# Bos taurus LOC100297192 Ig-like domain-containing protein [A0AAA9SF39]

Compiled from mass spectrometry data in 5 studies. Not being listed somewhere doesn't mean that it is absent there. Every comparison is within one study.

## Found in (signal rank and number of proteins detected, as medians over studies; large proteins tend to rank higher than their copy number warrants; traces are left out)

- Brie cheese (microbial community with Bos taurus)	#25 of 1400 (1 study)
- testis	#50 of 4400 (1 study)
- milk	#19 of 400 (1 study)
- kefir (microbial community with Bos taurus)	#21 of 390 (1 study)
- anterior pituitary	#180 of 3800 (1 study)
- skeletal muscle	#170 of 940 (1 study)

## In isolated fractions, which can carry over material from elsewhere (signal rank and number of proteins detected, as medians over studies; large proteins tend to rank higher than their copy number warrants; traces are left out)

- milk, extracellular vesicles	#5 of 490 (1 study)